Title: Escherichia coli UDP-N-acetylmuramate--L-alanine ligase (murC)

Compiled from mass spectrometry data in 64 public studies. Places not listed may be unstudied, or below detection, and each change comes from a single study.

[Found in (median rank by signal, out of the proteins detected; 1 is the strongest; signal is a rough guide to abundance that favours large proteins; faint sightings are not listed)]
- cultured cells (Escherichia coli with Escherichia virus T7)	#580 of 2700 (1 study)
- cultured cells (Escherichia coli with Piromyces finnis)	#470 of 1600 (1 study)
- adhered cells	#540 of 1000 (1 study)
- cultured cells	#750 of 1800 (56 studies, middle half 590 to 950)
- cultured cells (Escherichia coli with Escherichia phage hildybeyeler)	#940 of 2400 (1 study)
- biofilm	#970 of 2100 (2 studies, 870 to 1100)
- cultured cells (Escherichia coli with Eggerthella lenta)	#850 of 1300 (1 study)

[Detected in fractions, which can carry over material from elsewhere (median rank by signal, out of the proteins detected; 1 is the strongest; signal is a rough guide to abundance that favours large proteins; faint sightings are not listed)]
- cultured cells, membrane vesicles	#290 of 1500 (1 study)
- cultured cells, membrane vesicles, gradient fraction 10	#270 of 1100 (1 study)
- cultured cells, membrane vesicles, gradient fraction 8	#360 of 2000 (1 study)
- cultured cells, membrane vesicles, gradient fraction 7	#450 of 2000 (1 study)
- cultured cells, membrane vesicles, gradient fraction 11	#490 of 1900 (1 study)
- cultured cells, membranes	#560 of 2000 (1 study)
- cultured cells, membrane vesicles, gradient fraction 6	#580 of 2000 (1 study)

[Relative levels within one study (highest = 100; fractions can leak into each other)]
- fractions of cultured cells: membrane vesicles, gradient fraction 8 100, membrane vesicles 96, membrane vesicles, gradient fraction 10 79, membrane vesicles, gradient fraction 7 76, down to membrane vesicles, gradient fraction 3 47

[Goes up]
- Escherichia coli K-12 cells growing in LB | 90 min outgrowth vs stationary phase (0 min) | 4.7x (n=2)
- Escherichia coli K-12 MG1655 cells grown in Gutnick minimal medium and nitrogen-starved for 24 h | hfq deletion vs wild type | 1.4x (n=3)
- Escherichia coli ATCC 25922 grown to early stationary phase in Mueller-Hinton broth | nitroxoline-resistant mutant M10 vs wild type | 2x (n=4)
- Escherichia coli K-12 MG1655 cultures | lon E240K suppressor vs rnpA49 parent, both at 30 C | 1.3x (n=2)
- Escherichia coli K-12 MG1655 cultures | 5x rnpA49 amplification vs rnpA49 parent, both at 30 C | 1.5x (n=2)
- Escherichia coli K-12 MG1655 cultures | 5x rnpA49 amplification vs rnpA49 parent, both at 40 C | 1.4x (n=2)

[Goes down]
- Escherichia coli K-12 cells | editing-deficient IleRS vs wild-type IleRS, both with clpB deletion and norvaline added | 1.7x (n=4)
- Escherichia coli K-12 cells | norvaline added vs no addition, editing-deficient IleRS with clpB deletion | 1.6x (n=4)
- Escherichia coli W3110 Δrha cells carrying a rhamnose-inducible expression vector, grown in LB | periplasmic hGH production (DsbA signal peptide) vs empty vector | 1.6x (n=3)
- Escherichia coli cells grown in M9 minimal medium | strain LY177 vs strain BW25113, both in glucose | 1.6x (n=3)

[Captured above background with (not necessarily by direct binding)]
- photoaffinity probe streptavidin pull-downs from Escherichia coli K-12 lysate | phosphohistidine analog probe pull-down vs methyl control probe pull-down | 8.2x (n=3)